## Cobetia sp. OBi1 cell metabolites after one hour on homarine versus glucose

Glucose-grown Cobetia sp. OBi1 cells were moved for one hour into seawater medium with homarine as the only added carbon source, or into medium with glucose. The homarine medium had no added ammonium, since homarine itself contains nitrogen, whereas the glucose medium did. Homarine catabolism is proposed to proceed through N-methylglutamate to glutamate.

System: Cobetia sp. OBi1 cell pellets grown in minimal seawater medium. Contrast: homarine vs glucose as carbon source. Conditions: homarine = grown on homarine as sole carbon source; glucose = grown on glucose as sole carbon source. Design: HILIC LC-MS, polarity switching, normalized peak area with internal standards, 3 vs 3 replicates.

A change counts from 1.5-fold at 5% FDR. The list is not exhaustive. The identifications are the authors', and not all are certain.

Of 5 compounds compared, 2 were higher and 2 lower in “homarine” than in “glucose”.

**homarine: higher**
Homarine | 12000x, 3/3 agree
N-Methylglutamic acid | 130x, 3/3 agree

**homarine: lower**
Glutamine | 4.6x, 3/3 agree
5-Hydroxyectoine | 3.9x, 3/3 agree

The very large rise in homarine reflects uptake of the supplied substrate. N-Methylglutamate, the proposed breakdown product, rises 134-fold, showing that the pathway is active within an hour. Glutamine and 5-hydroxyectoine fall, but the homarine medium also lacked added ammonium, so these drops cannot be attributed to the carbon source alone.